== Oryza sativa Os02g0698000 Phosphoribulokinase ==

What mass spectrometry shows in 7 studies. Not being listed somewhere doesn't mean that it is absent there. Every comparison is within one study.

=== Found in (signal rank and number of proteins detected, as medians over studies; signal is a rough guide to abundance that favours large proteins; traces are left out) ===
seedling — #38 of 4200 (1 study)
leaf (Oryza sativa with Schizotetranychus oryzae) — #27 of 510 (1 study)
leaf — #150 of 7500 (5 studies, 20 to 830)
shoot (Oryza sativa with Rhizoctonia solani) — #220 of 4300 (1 study)
shoot — #240 of 4300 (1 study)
seed — #4100 of 6000 (1 study)

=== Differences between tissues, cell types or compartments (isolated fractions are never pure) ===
seed vs leaf [Oryza sativa]: 11× lower (n=3)